# PE 18:0_16:1

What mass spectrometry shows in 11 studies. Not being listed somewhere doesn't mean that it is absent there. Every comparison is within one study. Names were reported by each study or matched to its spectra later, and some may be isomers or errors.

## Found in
A549 cells (Homo sapiens) [2 studies]
bone marrow-derived macrophages (Mus musculus) [2 studies]
A549 cells (Homo sapiens with Rickettsia parkeri) [1 study]
U2OS cells (Homo sapiens) [1 study]
MCF-7 cells (Homo sapiens) [1 study]
T-47D cells (Homo sapiens) [1 study]
MIA PaCa-2 cells (Homo sapiens) [1 study]
dorsolateral prefrontal cortex (Homo sapiens) [1 study]
liver (Mus musculus) [1 study]
spleen (Myotis lucifugus) [1 study]
spleen (Myotis lucifugus with Pseudogymnoascus destructans) [1 study]
white adipose tissue (Myotis lucifugus) [1 study]

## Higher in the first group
bone marrow-derived macrophages from male C57BL/6J mice | TLR2 ligand (48 h) vs untreated | 4.3-fold (n=4)
bone marrow-derived macrophages from male C57BL/6J mice | TLR4 ligand (48 h) vs untreated | 2.3-fold (n=4)
bone marrow-derived macrophages from male C57BL/6J mice | TLR7 ligand (48 h) vs untreated | 8.6-fold (n=4)
bone marrow-derived macrophages from male C57BL/6J mice | TLR9 ligand (48 h) vs untreated | 8.4-fold (n=4); this study has 2 more such comparisons
bone marrow-derived macrophages differentiated in culture from C57BL/6J mice | TLR2 ligand (24 h) vs untreated | 1.9-fold (n=4)
bone marrow-derived macrophages differentiated in culture from C57BL/6J mice | TLR7 ligand (24 h) vs untreated | 2.5-fold (n=4)
bone marrow-derived macrophages differentiated in culture from C57BL/6J mice | TLR9 ligand (24 h) vs untreated | 2.1-fold (n=4)
bone marrow-derived macrophages differentiated in culture from C57BL/6J mice | TLR2 ligand (48 h) vs untreated | 5.4-fold (n=4); this study has 3 more such comparisons
bone marrow-derived macrophages from C57BL/6J mice | TLR2 ligand (48 h) vs untreated, wild type | 4.9-fold (n=4)
bone marrow-derived macrophages from C57BL/6J mice | TLR4 ligand (48 h) vs untreated, wild type | 2.5-fold (n=4)
bone marrow-derived macrophages from C57BL/6J mice | TLR2 ligand (48 h) vs untreated, TRIF knockout | 4.5-fold (n=4)
bone marrow-derived macrophages from C57BL/6J mice | TLR3 ligand (48 h) vs untreated, TRIF knockout | 3-fold (n=4)
bone marrow-derived macrophages from C57BL/6J mice | TLR4 ligand (48 h) vs untreated, TRIF knockout | 4.5-fold (n=3)
bone marrow-derived macrophages from C57BL/6J mice | TLR2 ligand (48 h) vs untreated | 3.8-fold (n=4)
bone marrow-derived macrophages from C57BL/6J mice | TLR4 ligand (48 h) vs untreated | 2.6-fold (n=4)
bone marrow-derived macrophages from C57BL/6J mice | TLR7 ligand (48 h) vs untreated | 5.8-fold (n=4)
bone marrow-derived macrophages from C57BL/6J mice | TLR9 ligand (48 h) vs untreated | 5.2-fold (n=4)
bone marrow-derived macrophages from C57BL/6J mice | TLR4 ligand (48 h) vs untreated, in MyD88 knockout | 2-fold (n=4)
bone marrow-derived macrophages from C57BL/6J mice, wild-type | TLR4 ligand vs untreated | 4.2-fold (n=4)
bone marrow-derived macrophages from C57BL/6J mice, wild-type | TLR4 ligand plus interferon-gamma vs untreated | 2.3-fold (n=4)
bone marrow-derived macrophages from C57BL/6J mice, IFNAR knockout | interferon-gamma vs untreated, in IFNAR knockout cells | 2.6-fold (n=4)
bone marrow-derived macrophages from C57BL/6J mice, IFNAR knockout | TLR4 ligand vs untreated, in IFNAR knockout cells | 4.3-fold (n=4)
bone marrow-derived macrophages from C57BL/6J mice, IFNAR knockout | TLR4 ligand plus interferon-gamma vs untreated, in IFNAR knockout cells | 3.6-fold (n=4)
bone marrow-derived macrophages from mice | LPS plus IFNγ vs untreated | 2.9-fold (n=4)
liver of adult male mice | chronic 10% CCl4 vs olive oil control | 1.6-fold (n=6)

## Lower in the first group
human MCF-7 breast cancer cells | giredestrant plus palbociclib (7 days) vs DMSO | 1.7-fold (n=4)
human T-47D breast cancer cells | giredestrant (1 nM, 7 days) vs DMSO | 1.7-fold (n=4)
human U2OS osteosarcoma cells expressing Dmr-PERK | dimerizer (24 h) vs untreated | 1.6-fold (n=3)